Title: Plasma lysophospholipids in high-fat-fed male C57BL/6J mice given an unfermented Cudrania, Lonicera and soybean mixture

Male C57BL/6J mice on a 60 kcal% fat diet received either a mixture of Cudrania tricuspidata fruit, Lonicera caerulea (haskap berry) and soybean (2 g/kg/day) or saline by daily oral gavage for six weeks. The mixture is rich in flavonoid and isoflavone glycosides, prenylated flavonoids and soyasaponins. Plasma lysophospholipids were measured by reversed-phase UPLC-QTOF mass spectrometry.

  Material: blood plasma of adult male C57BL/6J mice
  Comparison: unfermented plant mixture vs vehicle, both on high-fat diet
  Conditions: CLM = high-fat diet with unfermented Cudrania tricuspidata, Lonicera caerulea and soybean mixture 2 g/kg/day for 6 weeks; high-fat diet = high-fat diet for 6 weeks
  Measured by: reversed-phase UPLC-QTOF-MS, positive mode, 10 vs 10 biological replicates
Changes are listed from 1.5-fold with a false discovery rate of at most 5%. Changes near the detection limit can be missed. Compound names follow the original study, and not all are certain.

Of 12 compounds tested, none was higher and 1 lower in “CLM” than in “high-fat diet”.

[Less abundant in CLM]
compound	fold_change	q
LPC 20:3	1.9×	0.001

LPC 20:3, which carries dihomo-gamma-linolenic acid, falls with the plant mixture. Mice given the fermented form of the same mixture show a similar drop.